Proteins of extracellular vesicles isolated from cow's-milk-based infant formula (rows 1–158 of 475)

Infant formula is usually made from processed cow's milk and may retain milk extracellular vesicles (EVs), small membrane-bound particles carrying proteins and RNAs. EVs were isolated from three commercial brands at three age stages (0-6 months, 6-12 months and 1 year and over) and their proteins measured by SWATH-MS against the bovine proteome. Samples from all brands and stages are combined here.

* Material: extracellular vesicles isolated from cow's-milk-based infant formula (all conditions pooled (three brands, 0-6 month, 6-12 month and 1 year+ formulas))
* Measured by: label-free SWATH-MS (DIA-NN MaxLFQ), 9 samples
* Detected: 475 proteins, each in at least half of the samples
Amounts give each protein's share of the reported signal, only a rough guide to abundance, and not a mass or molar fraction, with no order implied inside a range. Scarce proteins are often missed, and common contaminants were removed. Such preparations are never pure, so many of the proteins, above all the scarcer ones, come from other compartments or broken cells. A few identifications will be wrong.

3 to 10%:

| gene or accession | name | usual location |
| --- | --- | --- |
| A0A3Q1M3L6 | Ig-like domain-containing protein |  |
| ALB | Albumin | secreted |
| CSN1S1 | Alpha-S1-casein | secreted |
| CSN3 | Kappa-casein | secreted |
| LALBA | Alpha-lactalbumin | secreted |
| LGB | Beta-lactoglobulin | secreted |
| LTF | Lactotransferrin | secreted and cytoplasmic granule |

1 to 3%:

| id | protein | usual location |
| --- | --- | --- |
| A0A3Q1LPI6 | Ig-like domain-containing protein |  |
| A0A3Q1M032 | Ig mu chain C region |  |
| BTN1A1 | Butyrophilin subfamily 1 member A1 | membrane |
| CD36 | Platelet glycoprotein 4 | cell membrane and membrane raft |
| CD9 | CD9 antigen | cell membrane and membrane |
| CRISP3 | Cysteine-rich secretory protein 2 |  |
| CSN1S2 | Alpha-S2-casein | secreted |
| CSN2 | Beta-casein | secreted |
| F1MLW7 | Ig-like domain-containing protein |  |
| FABP3 | Fatty acid-binding protein, heart | cytoplasm and mitochondrion |
| G3MXB5 | Ig-like domain-containing protein |  |
| G5E513 | Ig mu chain C region |  |
| LOC100847119 | Uncharacterized protein |  |
| LOC100848610 | Lipocln_cytosolic_FA-bd_dom domain-containing protein |  |
| LOC518526 | Glycoprotein IIIb |  |
| MFGE8 | Lactadherin | membrane and secreted |
| PIGR | Polymeric immunoglobulin receptor | cell membrane and secreted |
| SLC34A2 | Sodium-dependent phosphate transport protein 2B | apical cell membrane |
| XDH | Xanthine dehydrogenase/oxidase | cytoplasm and peroxisome |

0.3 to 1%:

| id | protein name | usual location |
| --- | --- | --- |
| A0A3Q1LFA6 | Ig-like domain-containing protein |  |
| A0A3Q1LPG0 | Ig-like domain-containing protein |  |
| A0A3Q1LSF0 | Ig-like domain-containing protein |  |
| A0A3Q1N3I9 | Ig-like domain-containing protein |  |
| ABCG2 | Broad substrate specificity ATP-binding cassette transporter ABCG2 | cell membrane and apical cell membrane |
| AZGP1 | Zinc-alpha-2-glycoprotein | secreted |
| B2M | Beta-2-microglobulin | secreted |
| B4GALT1 | Beta-1,4-galactosyltransferase 1 | Golgi and cell membrane |
| C3 | Complement C3 | secreted and cell surface |
| F1MH40 | Ig-like domain-containing protein |  |
| FGFBP1 | Fibroblast growth factor-binding protein 1 | secreted and extracellular space |
| FOLR1 | Folate receptor alpha | cell membrane and apical cell membrane |
| GGT1 | Uncharacterized protein |  |
| GLYCAM1 | Glycosylation-dependent cell adhesion molecule 1 | membrane |
| GP2 | Glycoprotein 2 |  |
| IDH1 | Isocitrate dehydrogenase [NADP] cytoplasmic | cytoplasm and cytosol |
| JCHAIN | Immunoglobulin J chain |  |
| LPL | Lipoprotein lipase | cell membrane and secreted |
| LPO | Lactoperoxidase | secreted and cytoplasm |
| MGC151921 | Odorant-binding protein-like |  |
| MUC1 | Mucin-1 | apical cell membrane and cell membrane |
| MUC15 | Mucin-15 | cell membrane and secreted |
| NPC2 | NPC intracellular cholesterol transporter 2 | secreted and endoplasmic reticulum |
| PLIN2 | Perilipin-2 | membrane and lipid droplet |
| RAB35 | RAB35 protein |  |
| SCGB1D | Secretoglobin family 1D member | secreted |
| TF | Serotransferrin | secreted |
| ZNF263 | Zinc finger protein 263 |  |

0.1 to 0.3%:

| gene | protein | usual location |
| --- | --- | --- |
| A0A3Q1LUE9 | Ig-like domain-containing protein |  |
| ACTB/ACTA2/ACTG1/… | Actin, cytoplasmic 1 | cytoplasm and cytoskeleton |
| AHSG | Alpha-2-HS-glycoprotein | secreted |
| ANXA5 | Annexin A5 |  |
| APOA1 | Apolipoprotein A-I | secreted |
| APOH | Beta-2-glycoprotein 1 | secreted |
| ARF1/ARF3 | ADP-ribosylation factor 1 | Golgi and synapse |
| ARF4 | ADP-ribosylation factor 4 | Golgi and membrane |
| CD14 | Monocyte differentiation antigen CD14 | cell membrane and secreted |
| CD59 | CD59 glycoprotein |  |
| CD81 | CD81 antigen | cell membrane and basolateral cell membrane |
| CLU | Clusterin | secreted and nucleus |
| CREG1 | Cellular repressor of E1A stimulated genes 1 |  |
| ENPP3 | Ectonucleotide pyrophosphatase/phosphodiesterase family member 3 | cell membrane and apical cell membrane |
| FGB | Fibrinogen beta chain | secreted |
| FGG | Fibrinogen gamma-B chain | secreted |
| GC | Vitamin D-binding protein | secreted |
| GPRC5B | G protein-coupled receptor class C group 5 member B |  |
| HHIPL2 | HHIP like 2 |  |
| HSPA8 | Heat shock cognate 71 kDa protein | cytoplasm and melanosome |
| KRAS | KRAS proto-oncogene, GTPase |  |
| LCN2 | Lipocalin 2 |  |
| LOC104975830 | Uncharacterized protein |  |
| MIF | Macrophage migration inhibitory factor | secreted and cytoplasm |
| PPIA | Peptidyl-prolyl cis-trans isomerase A | cytoplasm and secreted |
| PTGDS | Prostaglandin-H2 D-isomerase | rough endoplasmic reticulum and nucleus |
| QSOX1 | Sulfhydryl oxidase |  |
| RAB11B | Ras-related protein Rab-11B | recycling endosome membrane and cytoplasmic vesicle |
| RAB18 | Ras-related protein Rab-18 | endoplasmic reticulum and Golgi |
| RAB1B | Ras-related protein Rab-1B | cytoplasm and membrane |
| RAC1 | Ras-related C3 botulinum toxin substrate 1 | cell membrane and melanosome |
| RAP1B/RAP1A | Ras-related protein Rap-1b | cell membrane and cytoplasm |
| RHOA/RHOC | Transforming protein RhoA | cell membrane and cytoplasm |
| RNASE1 | Ribonuclease pancreatic | secreted |
| RNASE4 | Angiogenin, ribonuclease, RNase A family, 5 |  |
| SERPINA1 | Alpha-1-antiproteinase | secreted |
| SERPINA3-2/SERPINA3-1 | Serpin A3-2 | cytoplasmic vesicle and secretory vesicle |
| SERPING1 | Serpin family G member 1 |  |
| SLC28A3 | Sodium/nucleoside cotransporter |  |
| UBC | Polyubiquitin-C | cytoplasm and nucleus |

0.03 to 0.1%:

| gene | description | usual location |
| --- | --- | --- |
| A0A3Q1LQ52 | SEA domain-containing protein |  |
| A1BG | Alpha-1B-glycoprotein | secreted |
| A2M | Alpha-2-macroglobulin | secreted |
| AGPAT1 | 1-acyl-sn-glycerol-3-phosphate acyltransferase alpha | endoplasmic reticulum |
| AMBP | Protein AMBP | secreted and endoplasmic reticulum |
| APOE | Apolipoprotein E | secreted and extracellular space |
| ARHGDIA | Rho GDP-dissociation inhibitor 1 | cytoplasm |
| BRN/RNASE1 | Brain ribonuclease | secreted |
| C7 | Complement component C7 | secreted and target cell membrane |
| C9 | Complement component C9 | secreted and target cell membrane |
| CATHL1 | Cathelicidin-1 | secreted |
| CD46 | Membrane cofactor protein | cytoplasmic vesicle and secretory vesicle |
| CD5L | CD5 molecule like |  |
| CD82 | Tetraspanin |  |
| CDC42 | Cell division control protein 42 homolog | cell membrane and midbody |
| CFB | Complement factor B | secreted and cell surface |
| CFH | Complement factor H | secreted |
| CFL1 | Cofilin-1 | nucleus and cytoplasm |
| CP | Ceruloplasmin |  |
| CRISPLD2 | Cysteine-rich secretory protein LCCL domain-containing 2 | secreted |
| CST3 | Cystatin-C | secreted |
| CYB5R3 | NADH-cytochrome b5 reductase 3 | endoplasmic reticulum and mitochondrion |
| DNAJC3 | DnaJ homolog subfamily C member 3 | endoplasmic reticulum |
| EEF1A1/EEF1A2 | Elongation factor 1-alpha 1 | cytoplasm and nucleus |
| EZR | Ezrin | apical cell membrane and cell projection |
| F2 | Prothrombin | secreted and extracellular space |
| FASN | Fatty acid synthase | cytoplasm and melanosome |
| FGA | Fibrinogen alpha chain | secreted |
| FN1 | Fibronectin | secreted and extracellular space |
| GANAB | Glucosidase II alpha subunit |  |
| GDI1/GDI2 | Rab GDP dissociation inhibitor alpha | cytoplasm and Golgi |
| GDI2 | Rab GDP dissociation inhibitor beta | cytoplasm and membrane |
| GNA13 | G protein subunit alpha 13 |  |
| GNB1 | Guanine nucleotide-binding protein G(I)/G(S)/G(T) subunit beta-1 |  |
| GNB2/GNB1 | Guanine nucleotide-binding protein G(I)/G(S)/G(T) subunit beta-2 | cytoplasm and perinuclear region |
| GSN | Gelsolin | cytoplasm and cytoskeleton |
| H4C9 | Histone H4 |  |
| HPX | Hemopexin | secreted |
| IMPG2 | Interphotoreceptor matrix proteoglycan 2 |  |
| ITIH4 | Inter-alpha-trypsin inhibitor heavy chain H4 | secreted |
| LAP3 | Cytosol aminopeptidase | cytoplasm |
| LBP | Lipopolysaccharide-binding protein | secreted and cytoplasmic granule membrane |
| LRG1 | Leucine rich alpha-2-glycoprotein 1 |  |
| NT5E | 5'-nucleotidase | cell membrane |
| PAEP | Lipocln_cytosolic_FA-bd_dom domain-containing protein |  |
| PEBP1 | Phosphatidylethanolamine-binding protein 1 | cytoplasm |
| PTTG1IP | PTTG1 interacting protein |  |
| Q2KIT0 | Protein HP-20 homolog | secreted |
| RAB10 | RAB10 protein |  |
| RAB1A | RAB1A, member RAS oncogene family |  |
| RAB7A | Ras-related protein Rab-7a | cytoplasmic vesicle and phagosome membrane |
| RALA | RAS like proto-oncogene A |  |
| SDCBP | Syndecan binding protein |  |
| SERPINA3-3 | Serpin A3-3 | cytoplasmic vesicle and secretory vesicle |
| SERPINA3-7 | Serpin A3-7 |  |
| SERPINA3-7 | Serpin A3-7 | cytoplasmic vesicle and secretory vesicle |
| SERPINC1 | Antithrombin-III | secreted and extracellular space |
| SERPIND1 | Serpin family D member 1 |  |
| SIL1 | Nucleotide exchange factor SIL1 | endoplasmic reticulum |
| SLC39A8 | Solute carrier family 39 member 8 |  |
| TTR | Transthyretin | secreted |
| VAT1 | Vesicle amine transport 1 |  |
| YKT6 | Synaptobrevin homolog YKT6 | cytoplasm and cytosol |
| ZG16B | Jacalin-type lectin domain-containing protein |  |

Whey proteins dominate, including beta-lactoglobulin, alpha-lactalbumin, albumin, lactotransferrin and many immunoglobulin chains, which suggests substantial co-isolation of soluble milk proteins with the vesicles. Milk fat globule membrane and vesicle proteins such as lactadherin, CD36, butyrophilin, CD9 and xanthine dehydrogenase are still clearly present. Because brands and age stages are pooled, differences between products are not resolved.